== Amino acids and acylcarnitines in liver of Ndufs4 knockout versus wild-type mice ==

Ndufs4 encodes an accessory subunit of mitochondrial complex I, and whole-body knockout mice develop a fatal Leigh syndrome-like neurometabolic disease with severe complex I deficiency. Livers of knockout and wild-type male littermates were collected at 45–50 days of age, the late symptomatic stage, after a 12-hour fast and snap-frozen. Amino acids and acylcarnitines were measured with a semi-targeted triple-quadrupole LC-MS/MS panel.

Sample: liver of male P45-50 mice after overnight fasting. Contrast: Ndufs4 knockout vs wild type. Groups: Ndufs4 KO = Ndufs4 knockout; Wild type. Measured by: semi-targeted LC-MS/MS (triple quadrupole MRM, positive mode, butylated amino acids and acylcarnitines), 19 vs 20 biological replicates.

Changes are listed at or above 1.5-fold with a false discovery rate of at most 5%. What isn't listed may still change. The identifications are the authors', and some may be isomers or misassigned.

Of 48 compounds compared, 2 were higher and 3 lower in “Ndufs4 KO” than in “Wild type”.

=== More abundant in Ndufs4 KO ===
compound,fold change
Citrulline,1.6-fold
Tyrosine,1.5-fold

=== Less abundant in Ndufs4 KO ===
molecule,fold change
Aminoadipic acid,3.2-fold
4-Hydroxyproline,1.6-fold
Kynurenine,1.6-fold

The lower ones, 2-aminoadipate, kynurenine and 4-hydroxyproline, are products of lysine catabolism, the tryptophan–kynurenine pathway and collagen turnover, while citrulline and tyrosine are higher in knockout livers. Because the knockout mice are severely ill at this age, some differences may reflect systemic disease and altered feeding rather than loss of complex I in hepatocytes alone.